COMM domain-containing protein 10 (COMMD10), Homo sapiens (entries 1 to 210 of 421)

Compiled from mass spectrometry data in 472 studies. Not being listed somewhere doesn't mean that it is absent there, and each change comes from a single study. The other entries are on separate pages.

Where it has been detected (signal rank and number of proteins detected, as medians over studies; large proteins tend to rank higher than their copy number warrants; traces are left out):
- iPSC-derived dopaminergic neurons	rank 440 of 8800 (1 study)
- CD8+ CAR-T cells	rank 1100 of 6400 (1 study)
- germinal vesicle oocytes	rank 1100 of 6000 (1 study)
- telencephalic organoids	rank 1300 of 5900 (1 study)
- HFFF-TERT fibroblasts (Homo sapiens with human cytomegalovirus)	rank 1300 of 5800 (1 study)
- prostate cancer cells	rank 1700 of 9600 (1 study)
- cultured adipocytes	rank 1500 of 6000 (1 study)
- iPSC-derived macrophages	rank 1700 of 7200 (2 studies, 1200 to 2200)
- leukemic stem/progenitor cells	rank 1900 of 7800 (1 study)
- 2-cell embryo	rank 1700 of 6100 (1 study)
- iPSC-derived midbrain progenitor cells	rank 1800 of 6700 (1 study)
- vertebra bone marrow	rank 1700 of 5400 (1 study)
- iPSC-derived microglia	rank 1900 of 6500 (3 studies, 1600 to 2400)
- mobilized peripheral blood CD34+ cells	rank 2200 of 8300 (1 study)
- endothelial colony forming cells	rank 2200 of 8300 (1 study)
- breast	rank 2100 of 7300 (1 study)
- THP-1 macrophages (Homo sapiens with Vaccinia virus)	rank 2100 of 7200 (1 study)
- stem cell-derived islets	rank 1700 of 4700 (1 study)
- microglia	rank 2200 of 7200 (1 study)
- neutrophils	rank 1700 of 4100 (2 studies, 1400 to 2000)
- K029A cells	rank 2100 of 6300 (1 study)
- trigeminal ganglion	rank 1300 of 2300 (1 study)
- subcutaneous adipose tissue	rank 1900 of 4800 (2 studies, 1800 to 2000)
- pancreatic stroma	rank 2000 of 5300 (1 study)
- cardiac endothelial cells	rank 2600 of 8400 (1 study)
- blood outgrowth endothelial cells	rank 2600 of 8300 (1 study)
- HUVEC	rank 2600 of 8500 (3 studies, 1800 to 3700)
- skin-derived mast cells	rank 1800 of 4100 (1 study)
- foreskin fibroblasts	rank 2000 of 4800 (1 study)
- articular chondrocytes	rank 2500 of 7200 (1 study)
- vertebra	rank 2200 of 5700 (1 study)
- mammary xenograft tumor (Homo sapiens with Mus musculus)	rank 2700 of 8100 (1 study)
- temporal cortex	rank 2200 of 5300 (1 study)
- aortic endothelial cells	rank 2400 of 6100 (2 studies, 2100 to 2700)
- liver endothelial cells	rank 2800 of 8400 (1 study)
- ABC-1 cells	rank 1800 of 3300 (1 study)
- HFF-1 cells	rank 2600 of 7200 (2 studies, 2500 to 2800)
- hematopoietic stem cells	rank 1800 of 3500 (1 study)
- brain endothelial cells	rank 2900 of 8500 (1 study)
- BT-474 cells	rank 2800 of 8000 (2 studies, 2500 to 3200)
- kidney endothelial cells	rank 2900 of 8500 (1 study)
- cultured breast cell line	rank 2700 of 6900 (1 study)
- HaCaT cells (Homo sapiens with Human alphaherpesvirus 1)	rank 2500 of 5800 (1 study)
- colorectal tumor	rank 3300 of 10000 (1 study)
- HCC1937 cells	rank 2100 of 4100 (1 study)
- dermal fibroblasts	rank 2500 of 5800 (5 studies, 1900 to 2900)
- lung endothelial cells	rank 3100 of 8500 (1 study)
- lentoid bodies	rank 3100 of 8700 (1 study)
- blood platelets	rank 2100 of 4100 (1 study)
- carotid atherosclerotic plaque	rank 2200 of 4400 (1 study)
- macrophages	rank 2100 of 3900 (1 study)
- AC16 cells	rank 2700 of 6500 (2 studies, 2700 to 2800)
- skull bone marrow	rank 2300 of 4300 (1 study)
- dermal microvascular endothelial cells	rank 2800 of 6700 (2 studies, 2200 to 3400)
- MV4-11 cells	rank 2800 of 6700 (4 studies, 1700 to 3600)
- bone marrow plasma cells	rank 2200 of 3900 (1 study)
- umbilical vein endothelial cells	rank 2700 of 5900 (3 studies, 1400 to 3900)
- limbal epithelial stem cells	rank 2200 of 4100 (1 study)
- monocytes	rank 2200 of 3900 (1 study)
- hepatic progenitor cells	rank 2000 of 3400 (1 study)
- lymphoma cell lines	rank 3300 of 9100 (1 study)
- skin organoid epidermis	rank 2900 of 7100 (1 study)
- SW480 cells	rank 3200 of 8500 (3 studies, 3200 to 3700)
- ovarian tumor	rank 3200 of 8100 (2 studies, 2500 to 3800)
- monocyte-derived macrophages	rank 2700 of 5700 (6 studies, 2100 to 3100)
- hESC-derived organoids	rank 3000 of 7200 (1 study)
- aortic valve	rank 2200 of 3800 (1 study)
- spleen	rank 2000 of 3200 (1 study)
- LNCaP AI cells	rank 2900 of 6700 (1 study)
- MOLM-13 cells	rank 3100 of 7600 (2 studies, 2700 to 3600)
- glioblastoma cells	rank 3300 of 8700 (2 studies, 2400 to 4300)
- HaCaT cells	rank 3300 of 8400 (3 studies, 2400 to 3900)
- skin mast cells	rank 1900 of 2900 (1 study)
- osteoblasts	rank 3000 of 7100 (1 study)
- synovial membrane	rank 3000 of 7000 (1 study)
- double-positive cells	rank 2800 of 5800 (1 study)
- T24 cells	rank 3200 of 7700 (2 studies, 3100 to 3400)
- pelvis bone marrow	rank 2700 of 5500 (1 study)
- EA.hy926 cells	rank 3200 of 7900 (2 studies, 3000 to 3500)
- pelvis	rank 2700 of 5400 (1 study)
- memory T cells	rank 2700 of 5500 (1 study)
- adipose tissue mast cells	rank 2000 of 3000 (1 study)
- U2OS cells	rank 3100 of 7000 (10 studies, middle half 2600 to 3700)
- cortical organoids	rank 2600 of 4800 (1 study)
- blood neutrophils	rank 2300 of 4000 (4 studies, 1800 to 3100)
- hepatocyte-like cells	rank 2100 of 3300 (1 study)
- hepatocytes	rank 2500 of 4500 (1 study)
- myotubes	rank 2600 of 4800 (1 study)
- MDA-MB-415 cells	rank 2400 of 4000 (1 study)
- pancreatic stellate cells	rank 2400 of 4200 (1 study)
- SW1463 cells	rank 3500 of 8600 (1 study)
- keratinocytes	rank 2600 of 4900 (1 study)
- HFFF-TERT fibroblasts (Homo sapiens with Human betaherpesvirus 5)	rank 3100 of 7000 (2 studies, 2600 to 3700)
- myocardium	rank 2900 of 6000 (1 study)
- kidney tubular epithelial cells	rank 3600 of 9200 (1 study)
- liver metastasis	rank 3200 of 7000 (1 study)
- IMR-90 cells	rank 3300 of 7500 (1 study)
- fibroblasts (Homo sapiens with human cytomegalovirus)	rank 3100 of 6600 (1 study)
- HT-29 cells	rank 3600 of 9100 (3 studies, 3300 to 4300)
- skin fibroblasts	rank 2900 of 5700 (3 studies, 1400 to 3000)
- ARPE-19 cells	rank 3100 of 6600 (2 studies, 2600 to 3500)
- THP-1 cells	rank 2800 of 5600 (6 studies, 350 to 4100)
- THP-1 cells (Homo sapiens with Semliki Forest virus)	rank 2700 of 4900 (1 study)
- peripheral blood mononuclear cells	rank 3000 of 6100 (4 studies, 2000 to 4100)
- VL-17A cells	rank 3000 of 6100 (1 study)
- exocrine pancreas	rank 2900 of 5800 (2 studies, 2600 to 3200)
- retinal pigment epithelium	rank 3200 of 7100 (1 study)
- OVCAR-8 cells	rank 3000 of 6000 (1 study)
- prostate tumor orthograft (Homo sapiens with Mus musculus)	rank 2100 of 3100 (1 study)
- colorectal cancer organoids	rank 3000 of 6200 (1 study)
- 1321N1 cells	rank 4000 of 11000 (1 study)
- cardiac fibroblasts	rank 2400 of 3900 (1 study)
- cerebral cortex	rank 2900 of 5500 (2 studies, 2800 to 3000)
- synovial fibroblasts	rank 3000 of 6000 (1 study)
- TIG-3 cells	rank 3200 of 6700 (1 study)
- SK-OV-3 cells	rank 2700 of 4900 (2 studies, 2600 to 2800)
- pancreatic islets	rank 3200 of 6900 (1 study)
- heart left ventricle	rank 3200 of 6800 (2 studies, 3000 to 3400)
- skull	rank 2800 of 5100 (1 study)
- A549 cells (Homo sapiens with Influenza A virus)	rank 2900 of 5600 (3 studies, 2900 to 3100)
- colon goblet cells	rank 3200 of 6800 (1 study)
- MCF10A cells	rank 3600 of 8400 (2 studies, 2900 to 4300)
- monocyte-derived mature dendritic cells (Homo sapiens with Human alphaherpesvirus 1)	rank 2500 of 3900 (1 study)
- OMM2.5 cells	rank 2300 of 3400 (1 study)
- monocyte-derived mature dendritic cells (Homo sapiens with Human alphaherpesvirus 2)	rank 2500 of 3900 (1 study)
- neurons	rank 3000 of 5800 (1 study)
- exocrine pancreas parenchyma	rank 3100 of 5900 (1 study)
- hepatic stellate cells	rank 3200 of 6400 (1 study)
- DAOY cells	rank 3100 of 5900 (2 studies, 2800 to 3400)
- AMO-1 cells	rank 2900 of 5300 (1 study)
- skin	rank 2400 of 3500 (2 studies, 2200 to 2600)
- MCF-7 cells	rank 3300 of 6900 (15 studies, middle half 2800 to 4000)
- LS1034 cells	rank 3600 of 7900 (1 study)
- blastocyst	rank 3100 of 5800 (1 study)
- HFF-1 cells (Homo sapiens with Human betaherpesvirus 5)	rank 2900 of 5100 (1 study)
- Panc-1 cells	rank 3300 of 6600 (5 studies, 3000 to 3700)
- OVSAHO cells	rank 2900 of 5000 (1 study)
- neural progenitor cells	rank 3500 of 7300 (3 studies, 2200 to 3900)
- kidney organoids	rank 2700 of 4200 (1 study)
- trophoblast stem cells	rank 2700 of 4400 (1 study)
- lung	rank 3500 of 7300 (4 studies, 2300 to 5300)
- MM.1S cells	rank 3400 of 6800 (5 studies, 3300 to 4500)
- U-87 MG cells	rank 3600 of 7900 (2 studies, 3300 to 4000)
- OVCAR-3 cells	rank 3800 of 8700 (2 studies, 2600 to 5100)
- renal proximal tubular epithelial cells	rank 3600 of 7500 (1 study)
- mature monocyte-derived dendritic cells (Homo sapiens with human herpesvirus 2)	rank 2500 of 3800 (1 study)
- Tig120 fibroblasts	rank 2400 of 3500 (1 study)
- substantia nigra	rank 3000 of 5200 (1 study)
- T cells	rank 3000 of 5400 (1 study)
- SNU-C5 cells (Homo sapiens with Escherichia coli)	rank 3900 of 9100 (1 study)
- PC-3 cells	rank 3500 of 7200 (4 studies, 2700 to 3800)
- liver sinusoidal endothelial cells	rank 3400 of 6800 (1 study)
- brain microvascular endothelial cells	rank 3300 of 6500 (2 studies, 3000 to 3700)
- DLD-1 cells	rank 4000 of 9300 (2 studies, 3400 to 4600)
- pericytes (Homo sapiens with Human immunodeficiency virus 1 with Severe acute respiratory syndrome coronavirus 2)	rank 3300 of 6500 (1 study)
- A549-ACE2 cells (Homo sapiens with Severe acute respiratory syndrome-related coronavirus)	rank 3100 of 5700 (1 study)
- pericytes (Homo sapiens with Severe acute respiratory syndrome coronavirus 2)	rank 3300 of 6500 (1 study)
- monocyte-derived mature dendritic cells	rank 2600 of 3900 (1 study)
- bone marrow mesenchymal stem cells	rank 3500 of 7100 (1 study)
- A549 cells	rank 3500 of 7100 (18 studies, middle half 3100 to 3800)
- kidney	rank 2800 of 4500 (3 studies, 2200 to 2800)
- transplanted colon organoids	rank 2800 of 4700 (1 study)
- urothelial cells	rank 3600 of 7500 (1 study)
- THP-1 macrophages	rank 3100 of 5600 (4 studies, 1900 to 3200)
- melanoma	rank 3600 of 7300 (3 studies, 3200 to 4000)
- WaGa cells (Homo sapiens with Merkel cell polyomavirus)	rank 2600 of 4000 (1 study)
- urothelial cells (Homo sapiens with BK polyomavirus)	rank 3600 of 7500 (1 study)
- A-498 cells	rank 3600 of 7400 (1 study)
- SNU-C5 cells	rank 3700 of 8000 (1 study)
- cerebral organoids	rank 3600 of 7200 (2 studies, 3100 to 4000)
- iPSC-derived retinal pigment epithelium	rank 3600 of 7600 (1 study)
- renal proximal tubular epithelial cells (Homo sapiens with BK polyomavirus)	rank 3600 of 7500 (1 study)
- SKOV3-IP1 cells	rank 3300 of 6300 (1 study)
- U937 cells	rank 3100 of 5400 (4 studies, 2500 to 3800)
- SK-MEL-28 cells	rank 4400 of 11000 (1 study)
- LNCaP cells	rank 3400 of 6400 (4 studies, 3100 to 3700)
- mature monocyte-derived dendritic cells	rank 2600 of 3800 (1 study)
- peripheral blood leukemia cells	rank 3200 of 5600 (3 studies, 3100 to 3500)
- Jurkat cells	rank 3700 of 7500 (9 studies, middle half 3100 to 3900)
- ML-2 cells	rank 3200 of 5800 (1 study)
- meibomian gland carcinoma cells	rank 2600 of 3800 (1 study)
- left ventricle	rank 3200 of 5600 (4 studies, 2500 to 3800)
- anterior lens capsule	rank 3100 of 5500 (1 study)
- OV81.2 cells	rank 3600 of 7200 (1 study)
- coronary artery smooth muscle cells	rank 2600 of 3800 (1 study)
- cancer-associated fibroblasts	rank 3500 of 6700 (2 studies, 2700 to 4200)
- osteosarcoma cells	rank 3600 of 7100 (1 study)
- SK-N-BE(2) cells	rank 3700 of 7600 (1 study)
- adrenal gland	rank 3600 of 6900 (2 studies, 3500 to 3600)
- gingival fibroblasts (Homo sapiens with Human alphaherpesvirus 1)	rank 3100 of 5200 (1 study)
- cholangiocytes	rank 3700 of 7500 (1 study)
- A2780 cells	rank 3800 of 7600 (2 studies, 3100 to 4400)
- PLB-985 cells	rank 3300 of 5900 (1 study)
- CD4+ T cells	rank 3800 of 7700 (2 studies, 2300 to 5300)
- SH-SY5Y cells	rank 4100 of 9000 (6 studies, 3400 to 5700)
- liver	rank 3000 of 4900 (9 studies, middle half 2800 to 3400)
- primary hepatocytes	rank 3200 of 5400 (2 studies, 2800 to 3600)
- HMC3 cells	rank 3900 of 8100 (2 studies, 3800 to 4000)
- H1299 cells	rank 3700 of 7300 (3 studies, 1700 to 4100)
- temporal artery	rank 2800 of 4200 (1 study)
- NCI-H660 cells	rank 4300 of 9500 (1 study)
- pluripotent stem cells	rank 3300 of 5600 (1 study)
- giant cell tumor of bone cells	rank 3700 of 7000 (1 study)
- pericytes	rank 3500 of 6500 (1 study)
- A375 cells	rank 3600 of 6500 (8 studies, middle half 3300 to 3900)
- OKF6/TERT1 cells	rank 2800 of 4100 (1 study)
- UM-UC-3 cells	rank 3200 of 5200 (1 study)
- HL-60 cells	rank 3300 of 5500 (2 studies, 3100 to 3500)
- LPS141 cells	rank 4000 of 8200 (1 study)
- OCI-AML3 cells	rank 3200 of 5200 (2 studies, 2600 to 3700)